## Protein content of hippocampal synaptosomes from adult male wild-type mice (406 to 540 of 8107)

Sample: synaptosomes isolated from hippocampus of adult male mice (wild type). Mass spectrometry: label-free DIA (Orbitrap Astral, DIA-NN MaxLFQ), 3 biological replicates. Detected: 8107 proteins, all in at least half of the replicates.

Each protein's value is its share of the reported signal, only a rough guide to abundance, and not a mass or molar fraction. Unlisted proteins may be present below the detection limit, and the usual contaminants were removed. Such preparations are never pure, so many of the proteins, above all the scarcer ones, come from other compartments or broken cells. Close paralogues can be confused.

| rank | symbol | accession | amount (%) |
| --- | --- | --- | --- |
| 406 | Lgi1 | Q9JIA1 | 0.038 |
| 407 | Capzb | P47757 | 0.038 |
| 408 | Atp6v1g2 | Q9WTT4 | 0.038 |
| 409 | Actr1a | P61164 | 0.037 |
| 410 | Bin1 | O08539 | 0.037 |
| 411 | Rap1gds1 | E9Q912 | 0.037 |
| 412 | Atp5f1e | P56382 | 0.037 |
| 413 | Ndufs7 | Q9DC70 | 0.037 |
| 414 | Shank1 | D3YZU1 | 0.037 |
| 415 | Vcam1 | P29533 | 0.037 |
| 416 | Epb41l2 | O70318 | 0.036 |
| 417 | Ddah1 | Q9CWS0 | 0.036 |
| 418 | Prkar2b | P31324 | 0.036 |
| 419 | Mtx2 | O88441 | 0.036 |
| 420 | Rap2a | Q80ZJ1 | 0.036 |
| 421 | Mgst3 | Q9CPU4 | 0.036 |
| 422 | Ttyh1 | Q9D3A9 | 0.036 |
| 423 | Tubal3 | Q3UX10 | 0.036 |
| 424 | Uqcrb | Q9D855 | 0.036 |
| 425 | Rph3a | P47708 | 0.036 |
| 426 | Fscn1 | Q61553 | 0.036 |
| 427 | Homer1 | Q9Z2Y3 | 0.036 |
| 428 | Opa1 | P58281 | 0.036 |
| 429 | Ap1b1 | O35643 | 0.035 |
| 430 | Ndufb8 | Q9D6J5 | 0.035 |
| 431 | Map2k1 | P31938 | 0.035 |
| 432 | Qdpr | Q8BVI4 | 0.035 |
| 433 | Ide | Q9JHR7 | 0.035 |
| 434 | Ptprd | Q64487 | 0.035 |
| 435 | Hspe1 | Q64433 | 0.035 |
| 436 | Rala | P63321 | 0.035 |
| 437 | Map1a | Q9QYR6 | 0.035 |
| 438 | Echs1 | Q8BH95 | 0.035 |
| 439 | Psd3 | Q2PFD7 | 0.035 |
| 440 | Cyb5r1 | Q9DB73 | 0.035 |
| 441 | Sptbn2 | Sptbn2 | 0.034 |
| 442 | Atp2b3 | Atp2b3 | 0.034 |
| 443 | Aldh6a1 | Q9EQ20 | 0.034 |
| 444 | Atp6v1d | P57746 | 0.034 |
| 445 | Kmt2a | P55200 | 0.034 |
| 446 | Ndufb5 | Q9CQH3 | 0.034 |
| 447 | Rpl13 | P47963 | 0.034 |
| 448 | Basp1 | Q91XV3 | 0.034 |
| 449 | Esd | Q9R0P3 | 0.034 |
| 450 | Reep5 | Q60870 | 0.034 |
| 451 | Rpl4 | Q9D8E6 | 0.034 |
| 452 | Gda | Q9R111 | 0.034 |
| 453 | Cadps | Q80TJ1 | 0.034 |
| 454 | Eef1g | Q9D8N0 | 0.034 |
| 455 | Aldh2 | P47738 | 0.034 |
| 456 | Gnaz | O70443 | 0.033 |
| 457 | Rpl15 | Q9CZM2 | 0.033 |
| 458 | Me3 | Q8BMF3 | 0.033 |
| 459 | Wasf1 | Q8R5H6 | 0.033 |
| 460 | Psma4 | Q9R1P0 | 0.033 |
| 461 | Igsf8 | Q8R366 | 0.033 |
| 462 | Palm | Q9Z0P4 | 0.032 |
| 463 | Letm1 | Q9Z2I0 | 0.032 |
| 464 | Cct6a | P80317 | 0.032 |
| 465 | Rmdn3 | Q3UJU9 | 0.032 |
| 466 | Pura | P42669 | 0.032 |
| 467 | Erc1 | Q99MI1 | 0.032 |
| 468 | Plpp3 | Q99JY8 | 0.032 |
| 469 | Ndufc2 | Q9CQ54 | 0.032 |
| 470 | Eef2 | P58252 | 0.032 |
| 471 | Vapa | Q9WV55 | 0.032 |
| 472 | Rps7 | P62082 | 0.032 |
| 473 | Cct4 | P80315 | 0.031 |
| 474 | Fam234a | Q8C0Z1 | 0.031 |
| 475 | Etfa | Q99LC5 | 0.031 |
| 476 | Hint1 | P70349 | 0.031 |
| 477 | Plxna1 | P70206 | 0.031 |
| 478 | H2ax | P27661 | 0.031 |
| 479 | Hadhb | Q99JY0 | 0.031 |
| 480 | Pafah1b2 | Q61206 | 0.031 |
| 481 | Ndufa2 | Q9CQ75 | 0.031 |
| 482 | Dpysl3 | Q62188 | 0.031 |
| 483 | Gja1 | P23242 | 0.03 |
| 484 | Nmd3 | Q99L48 | 0.03 |
| 485 | Pc | Q05920 | 0.03 |
| 486 | Cdc42 | P60766 | 0.03 |
| 487 | Gad2 | P48320 | 0.03 |
| 488 | Cct8 | P42932 | 0.03 |
| 489 | Rhob | P62746 | 0.03 |
| 490 | Rap2b | P61226 | 0.03 |
| 491 | Sdhc | Q9CZB0 | 0.03 |
| 492 | Ctbp1 | O88712 | 0.03 |
| 493 | Otub1 | Q7TQI3 | 0.03 |
| 494 | Add2 | Q9QYB8 | 0.03 |
| 495 | Dnm1l | Q8K1M6 | 0.03 |
| 496 | Arhgap21 | Q6DFV3 | 0.03 |
| 497 | Tmod2 | Q9JKK7 | 0.03 |
| 498 | Anks1b | Q8BIZ1 | 0.03 |
| 499 | Cacng8 | Q8VHW2 | 0.029 |
| 500 | Rhoa | Q9QUI0 | 0.029 |
| 501 | Rpl7a | P12970 | 0.029 |
| 502 | Apoo | Q9DCZ4 | 0.029 |
| 503 | Pitpna | P53810 | 0.029 |
| 504 | Ctnnb1 | Q02248 | 0.029 |
| 505 | Prrt2 | E9PUL5 | 0.029 |
| 506 | Hsd17b10 | O08756 | 0.029 |
| 507 | Ctnnd2 | O35927 | 0.029 |
| 508 | Dync1h1 | Q9JHU4 | 0.029 |
| 509 | Synpr | Q8BGN8 | 0.029 |
| 510 | Etfb | Q9DCW4 | 0.029 |
| 511 | Aak1 | Q3UHJ0 | 0.029 |
| 512 | Auh | Q9JLZ3 | 0.029 |
| 513 | Ppp1cc | P63087 | 0.029 |
| 514 | Ogdhl | Ogdhl | 0.029 |
| 515 | Hsph1 | Q61699 | 0.029 |
| 516 | Ak1 | Q9R0Y5 | 0.029 |
| 517 | Map1b | P14873 | 0.029 |
| 518 | Adam22 | Q9R1V6 | 0.028 |
| 519 | Epb41l3 | Q9WV92 | 0.028 |
| 520 | Rps10 | P63325 | 0.028 |
| 521 | Fth1 | P09528 | 0.028 |
| 522 | Hapln1 | Q9QUP5 | 0.028 |
| 523 | Slc24a2 | Q8BUN9 | 0.028 |
| 524 | Acadl | P51174 | 0.028 |
| 525 | Acaa2 | Q8BWT1 | 0.028 |
| 526 | Napa | Q9DB05 | 0.028 |
| 527 | Hexb | P20060 | 0.028 |
| 528 | Ctsd | P18242 | 0.028 |
| 529 | Epdr1 | Q99M71 | 0.028 |
| 530 | Mark2 | Q05512 | 0.028 |
| 531 | Rpsa | P14206 | 0.028 |
| 532 | Rogdi | Q3TDK6 | 0.028 |
| 533 | Aldh7a1 | Q9DBF1 | 0.028 |
| 534 | Rpl13a | P19253 | 0.028 |
| 535 | Csrp1 | P97315 | 0.027 |
| 536 | Stip1 | Q60864 | 0.027 |
| 537 | Rpl14 | Q9CR57 | 0.027 |
| 538 | Actn1 | Q7TPR4 | 0.027 |
| 539 | Ran | P62827 | 0.027 |
| 540 | Gpd1l | Q3ULJ0 | 0.027 |